# Os03g0668900 Acidic leucine-rich nuclear phosphoprotein 32-related protein 2 in Oryza sativa

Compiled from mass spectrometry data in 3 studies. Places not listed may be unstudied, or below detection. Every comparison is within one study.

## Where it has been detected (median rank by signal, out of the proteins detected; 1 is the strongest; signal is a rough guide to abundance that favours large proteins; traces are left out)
- cultured cells | rank 430 of 1900 (1 study)
- seed | rank 2900 of 6000 (1 study)
- leaf | rank 3500 of 7700 (2 studies, 2400 to 4500)